Title: PC 34:2;O

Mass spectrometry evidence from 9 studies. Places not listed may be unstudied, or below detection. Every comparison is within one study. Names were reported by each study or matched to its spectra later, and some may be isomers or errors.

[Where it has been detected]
blood plasma (Homo sapiens)	2 studies
blood plasma (Mus musculus)	2 studies
MIA PaCa-2 cells (Homo sapiens)	1 study
HT-1080 cells (Homo sapiens)	1 study
heart ventricle (Mus musculus)	1 study
CD4+ T cells (Mus musculus)	1 study

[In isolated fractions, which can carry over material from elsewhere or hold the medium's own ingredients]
skeletal muscle, mitochondria (Homo sapiens)	1 study
kidney cortex, mitochondria (Rattus norvegicus)	1 study

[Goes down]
alkylglycerol diet vs standard chow, in non-transgenic mice, in blood plasma of 26-week-old female mice: 1.7-fold (n=11)
alkylglycerol diet vs standard chow, in dilated cardiomyopathy, in blood plasma of 26-week-old male mice: 1.7-fold (n=8)
Th17 conditions vs no added cytokines, wild type, in in vitro differentiated CD4+ T cells from wild-type C57BL/6 mice: 1.8-fold (n=3)